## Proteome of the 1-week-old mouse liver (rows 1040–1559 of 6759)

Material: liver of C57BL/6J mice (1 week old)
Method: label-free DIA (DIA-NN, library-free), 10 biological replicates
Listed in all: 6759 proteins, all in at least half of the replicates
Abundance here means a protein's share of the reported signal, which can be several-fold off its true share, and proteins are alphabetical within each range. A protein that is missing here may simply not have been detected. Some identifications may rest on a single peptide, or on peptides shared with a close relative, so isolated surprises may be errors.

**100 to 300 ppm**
Symbol	Accession
Abracl	Q4KML4
Acad8	Q9D7B6
Acad9	Q8JZN5
Acadsb	Q9DBL1
Acin1	Q9JIX8
Acp5	Q05117
Actr1a	P61164
Adhfe1	Q8R0N6
Agpat2	Q8K3K7
Agpat3	Q9D517
Ahsa1	Q8BK64
Aimp1	P31230
Akr1b1	P45376
Akr1b10	G5E895
Ambp	Q07456
Anxa7	Q07076
Apeh	Q8R146
Apoa4	P06728
Apob	E9Q414
Arl6ip1	Q9JKW0
Aspdh	Q9DCQ2
Atp6v1b2	P62814
Bbox1	Q924Y0
Caprin1	Q60865
Ccdc159	Q8C963
Celf1	P28659
Cnn3	Q9DAW9
Coq9	Q8K1Z0
Coro1a	O89053
Coro1c	Q9WUM4
Cpne3	Q8BT60
Cse1l	Q9ERK4
Ctnnd1	P30999
Ctsc	P97821
Cuta	Q9CQ89
Cyp2c23	E9Q5K4
Cyp2d22	Q9JKY7
Cyp3a13	Q64464
Cyp3a16	Q64481
Cyp3a44	Q9EQW4
Cyp51a1	Q8K0C4
Dazap1	Q9JII5
Dcxr	Q91X52
Ddb1	Q3U1J4
Dhcr7	O88455
Dhdh	Q9DBB8
Dnajc3	Q91YW3
Dnm2	P39054
Dpysl2	O08553
Ebp	P70245
Eif3d	O70194
Eif3e	P60229
Eif3f	Q9DCH4
Eif3g	Q9Z1D1
Eif3k	Q9DBZ5
Eif4a3	Q91VC3
Eif6	O55135
Elovl2	Q9JLJ4
Endog	O08600
Erap1	Q9EQH2
Erh	P84089
Etf1	Q8BWY3
Ewsr1	Q61545
F2	P19221
Fads2	Q9Z0R9
Fahd1	Q8R0F8
Fam136a	Q9CR98
Fasn	P19096
Fbl	P35550
Fdx1	P46656
Fermt2	Q8CIB5
Fgb	Q8K0E8
Fkbp4	P30416
Fxyd1	Q9Z239
Gart	Q64737
Gckr	Q91X44
Gclc	P97494
Gcn1	E9PVA8
Gfus	P23591
Gldc	Q91W43
Glod4	Q9CPV4
Glrx	Q9QUH0
Glrx3	Q9CQM9
Gm5591	Q8CDK1
Gm884	A2A9H6
Gng12	Q9DAS9
Gsr	P47791
Gstk1	Q9DCM2
Hars1	Q61035
Haus4	Q8BFT2
Hdgf	P51859
Hebp1	Q9R257
Hip1r	Q9JKY5
Hnrnpa0	Q9CX86
Hnrnpul2	Q00PI9
Hrg	Q9ESB3
Hykk	Q5U5V2
Idh3g	P70404
Inmt	P40936
Isoc1	Q91V64
Khk	P97328
Kif15	Q6P9L6
Kynu	Q9CXF0
Lonp2	Q9DBN5
Lrp1	Q91ZX7
Lrpap1	P55302
Lypla2	Q9WTL7
M6pr	P24668
Magt1	Q9CQY5
Mat2a	Q3THS6
Matr3	Q8K310
Mccc1	Q99MR8
Mccc2	Q3ULD5
Mogs	Q80UM7
Mpo	P11247
Mydgf	Q9CPT4
Myof	Q69ZN7
Nap1l1	P28656
Ndufa11	Q9D8B4
Ndufa3	Q9CQ91
Ndufa5	Q9CPP6
Nucb1	Q02819
Nudt19	P11930
Nutf2	P61971
Pals2	Q9JLB0
Pdcd5	P56812
Pdcd6ip	Q9WU78
Pdlim5	Q8CI51
Picalm	Q7M6Y3
Pmpcb	Q9CXT8
Pon3	Q62087
Prep	Q9QUR6
Prg2	Q61878
Prpf19	Q99KP6
Prrc1	Q3UPH1
Psmb8	P28063
Psmc5	P62196
Psmc6	P62334
Psmd1	Q3TXS7
Psmd11	Q8BG32
Psmd12	Q9D8W5
Psmd3	P14685
Psmd6	Q99JI4
Psmd7	P26516
Psmd8	Q9CX56
Ptbp2	Q91Z31
Ptbp3	Q8BHD7
Q9CYS6	Q9CYS6
Qars1	Q8BML9
Rab18	P35293
Rab1b	Q9D1G1
Rab2a	P53994
Ralb	Q9JIW9
Rars1	Q9D0I9
Rbp4	Q00724
Rmdn1	Q9DCV4
Rpl22l1	Q9D7S7
Rtn3	Q9ES97
Rtn4	Q99P72
Sacm1l	Q9EP69
Scarb1	Q61009
Sec13	Q9D1M0
Sec24c	G3X972
Septin11	Q8C1B7
Septin2	P42208
Septin7	O55131
Serpinb6	Q60854
Serpinc1	P32261
Sf3b2	Q3UJB0
Sh3bgrl3	Q91VW3
Skp1	Q9WTX5
Slc10a1	O08705
Slc16a1	P53986
Slc1a2	P43006
Slc25a12	Q8BH59
Slco1b2	Q9JJL3
Snrnp70	Q62376
Snx12	O70493
Spcs3	Q6ZWQ7
Sri	Q6P069
Stat1	P42225
Steap4	Q923B6
Stfa2	P35174
Stom	P54116
Stt3b	Q3TDQ1
Sub1	P11031
Sult1c2	Q9D939
Tfg	Q9Z1A1
Thada	A8C756
Tm9sf3	Q9ET30
Tmed2	Q9R0Q3
Tmed4	Q8R1V4
Tmsb4x	P20065
Tomm20	Q9DCC8
Tomm22	Q9CPQ3
Tpmt	O55060
Txnrd1	Q9JMH6
Ube2i	P63280
Ufc1	Q9CR09
Uggt1	Q6P5E4
Ugt2b36	Q3UEP4
Ugt3a2	Q8JZZ0
Urod	P70697
Uso1	Q9Z1Z0
Vat1	Q62465
Vmn2r86	G5E8Y4
Vps35	Q9EQH3
Zxdb	A2CE44

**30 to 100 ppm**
Symbol	Accession
Abcb9	Q9JJ59
Abce1	P61222
Acad10	Q8K370
Acnat1	A2AKK5
Acot12	Q9DBK0
Acot4	Q8BWN8
Acy3	Q91XE4
Adrm1	Q9JKV1
Afg3l2	Q8JZQ2
Ahi1	Q8K3E5
Akr1c19	G3X9Y6
Alyref	O08583
Amdhd1	Q9DBA8
Anpep	P97449
Anxa1	P10107
Ap1g1	P22892
Ap1m1	P35585
Apex1	P28352
Api5	O35841
Apmap	Q9D7N9
Apoh	Q01339
Apool	Q78IK4
Arfgap2	Q99K28
As3mt	Q91WU5
Asgr2	P24721
Asns	Q61024
Atad3a	Q925I1
Atl3	Q91YH5
Atp6v0d1	P51863
Atp6v1e1	P50518
Auh	Q9JLZ3
Bpnt1	Q9Z0S1
Btf3	Q64152
Btf3l4	Q9CQH7
Bub3	Q9WVA3
C1qbp	O35658
C4b	P01029
Cad	B2RQC6
Capn2	O08529
Capns1	O88456
Carhsp1	Q9CR86
Casp6	O08738
Cdc37	Q61081
Cdv3	Q4VAA2
Chid1	Q922Q9
Clic4	Q9QYB1
Clint1	Q99KN9
Clptm1	Q8VBZ3
Clpx	Q9JHS4
Clybl	Q8R4N0
Copz1	P61924
Coq8a	Q60936
Cp	Q61147
Cpped1	Q8BFS6
Creg1	O88668
Crkl	P47941
Cyfip1	Q7TMB8
Cyp1a2	P00186
Cyp2b9	P12790
Cyp2c69	E9PXC3
Cyp2c70	Q91W64
Cyp2j5	O54749
Cyp3a41a	Q9JMA7
Cyp4a10	O88833
Cyp8b1	O88962
Dbnl	Q62418
Dcakd	Q8BHC4
Dctn2	Q99KJ8
Ddx19a	Q61655
Ddx6	P54823
Denr	Q9CQJ6
Dhx15	O35286
Dnaja1	P63037
Dnm1l	Q8K1M6
Dnm3	Q8BZ98
Dpm1	O70152
Dpp3	Q99KK7
Dpp4	P28843
Drg1	P32233
Dsg2	O55111
Ear6	Q923L7
Efnb2	P52800
Ehd3	Q9QXY6
Eif2a	Q8BJW6
Eif3h	Q91WK2
Eif3i	Q9QZD9
Eif3l	Q8QZY1
Eif5	P59325
Elob	P62869
Eloc	P83940
Elovl5	Q8BHI7
Erlin2	Q8BFZ9
Faf2	Q3TDN2
Fam162a	Q9D6U8
Farsb	Q9WUA2
Fat1	A0A1L1SQU7
Fech	P22315
Fubp1	Q91WJ8
Fubp3	Q3TIX6
Gars1	Q9CZD3
Gdi1	P50396
Ggcx	Q9QYC7
Ggt6	Q6PDE7
Gimap4	Q99JY3
Gjb1	P28230
Glrx5	Q80Y14
Gm10358	A0A1D5RLD8
Gmps	Q3THK7
Gnai3	Q9DC51
Gnb1	P62874
Gnpnat1	Q9JK38
Gorasp2	Q99JX3
Gusb	P12265
Gys2	Q8VCB3
H2-K1	P01901
H2-Q10	P01898
H2ac21	Q64522
Hdac2	P70288
Hexa	P29416
Hmox1	P14901
Hp1bp3	Q3TEA8
Hsd17b6	Q9R092
Hsd3b7	Q9EQC1
Iars1	Q8BU30
Iars2	Q8BIJ6
Idh3b	Q91VA7
Idi1	P58044
Ifi30	Q9ESY9
Igf2	P09535
Igf2r	Q07113
Igfbp2	P47877
Igtp	Q9DCE9
Impa1	O55023
Isyna1	Q9JHU9
Itih2	Q61703
Kmo	Q91WN4
Krt79	Q8VED5
Kyat1	Q8BTY1
Lactb2	Q99KR3
Lamp1	P11438
Lbr	Q3U9G9
Lgals3bp	Q07797
Lima1	Q9ERG0
Lpcat3	Q91V01
Lpp	Q8BFW7
Lsm4	Q9QXA5
Lta4h	P24527
Ltf	P08071
Lyn	P25911
Man2a1	P27046
Man2b1	O09159
Map2k1	P31938
Map4	P27546
Mapk8ip2	Q9ERE9
Mat2b	Q99LB6
Mcfd2	Q8K5B2
Mcts1	Q9DB27
Mecr	Q9DCS3
Mgll	O35678
Mlec	Q6ZQI3
Mlycd	Q99J39
Mpdu1	Q9R0Q9
Mrc1	Q61830
Mrpl58	Q8R035
Mt-Cyb	P00158
Mtap	Q9CQ65
Mthfd1l	Q3V3R1
Mtpn	P62774
Myg1	Q9JK81
Mylk	Q6PDN3
Nampt	Q99KQ4
Nans	Q99J77
Nap1l4	Q78ZA7
Napa	Q9DB05
Nat8f1	Q9JIZ0
Ncln	Q8VCM8
Ndufa1	O35683
Ndufab1	Q9CR21
Neb	A0A571BF58
Nedd4	P46935
Nomo1	Q6GQT9
Npff	Q9WVA8
Nqo2	Q9JI75
Nsdhl	Q9R1J0
Nsfl1c	Q9CZ44
Nudc	O35685
Nup85	Q8R480
Oat	P29758
Ogfr	Q99PG2
Ola1	Q9CZ30
Otub1	Q7TQI3
Pabpc4	Q6PHQ9
Pafah1b1	P63005
Paqr9	Q6TCG2
Pcbd2	Q9CZL5
Pdlim1	O70400
Pepd	Q11136
Pex14	Q9R0A0
Pfdn2	O70591
Pfkfb2	P70265
Pfkl	P12382
Pitpna	P53810
Pla2g12b	Q99P27
Pla2r1	Q62028
Plin2	P43883
Plin3	Q9DBG5
Plpbp	Q9Z2Y8
Pls1	Q3V0K9
Pmpca	Q9DC61
Ppid	Q9CR16
Ppif	Q99KR7
Prkar1a	Q9DBC7
Prkar2a	P12367
Prps2	Q9CS42
Psmb10	O35955
Psmb5	O55234
Ptgr2	Q8VDQ1
Pttg1ip	Q8R143
Pygb	Q8CI94
QNG1	G3X8U3
Rab35	Q6PHN9
Rab5c	P35278
Rac2	Q05144
Raly	Q64012
Rbm8a	Q9CWZ3
Rdh11	Q9QYF1
Reep5	Q60870
Retsat	Q64FW2
Rhoc	Q62159
Rnps1	Q99M28
Rtn1	Q8K0T0
RTRAF	Q9CQE8
Samhd1	Q60710
Sap18	O55128
Sarnp	Q9D1J3
Sars1	P26638
Scarb2	O35114
Scly	Q9JLI6
Sds	Q8VBT2
Sec24a	Q3U2P1
Sec62	Q8BU14
Selenbp2	Q63836
Septin9	Q80UG5
Serpina1c	Q00896
Serpinf2	Q61247
Sf3a1	Q8K4Z5
Sf3b3	Q921M3
Sgta	Q8BJU0
Sh3gl1	Q62419
Sigmar1	O55242
Smc2	Q8CG48
Snrpa	Q62189
Snrpd1	P62315
Snrpf	P62307
Snu13	Q9D0T1
Snx5	Q9D8U8
Soat2	O88908
Sptbn1	Q62261
Srp54	P14576
Srp9	P49962
Srpra	Q9DBG7
Srsf5	O35326
Ssb	P32067
Ssbp1	Q9CYR0
Stard5	Q9EPQ7
Stbd1	Q8C7E7
Stmn1	P54227
Stoml2	Q99JB2
Sts	P50427
Sumo1	P63166
Tango2	P54797
Tfam	P40630
Tfrc	Q62351
Tgtp2/Tgtp1	Q3T9E4
Thnsl2	Q80W22
Timm44	O35857
Timm50	Q9D880
Timm8b	P62077
Timm9	Q9WV98
Tm9sf2	P58021
Tm9sf4	Q8BH24
Tma7	Q8K003
Tmco1	Q921L3
Tmed5	Q9CXE7
Tmed7	D3YZZ5
Tmx1	Q8VBT0
Tomm5	B1AXP6
Tpd52l2	Q9CYZ2
Tra2b	P62996
Tsc22d1	P62500
Tsfm	Q9CZR8
Ttpa	Q8BWP5
U2af1	Q9D883
U2surp	Q6NV83
Uap1l1	Q3TW96
Ube2k	P61087
Ube2m	P61082
Ubqln1	Q8R317
Ubr5	Q80TP3
Ubxn2b	Q0KL01
Ufd1	P70362
Ufm1	P61961
Upf1	Q9EPU0
Vmn1r227	A0A3B2W3R4
Vps26a	P40336
Vps29	Q9QZ88
Vps4b	P46467
Vrk2	Q8BN21
Xylb	Q3TNA1
Yars1	Q91WQ3
Ybx3	Q9JKB3
Zmpste24	Q80W54